LSM1, LSM1 homolog, mRNA degradation associated, Sus scrofa [ENSSSCP00000077281.1]

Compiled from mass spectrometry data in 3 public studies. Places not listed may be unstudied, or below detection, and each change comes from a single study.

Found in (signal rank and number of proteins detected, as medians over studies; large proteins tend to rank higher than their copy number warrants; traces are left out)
• pancreas: rank 3000 of 6900 (1 study)
• longissimus dorsi muscle: rank 3000 of 5100 (1 study)
• lung: rank 3600 of 6100 (1 study)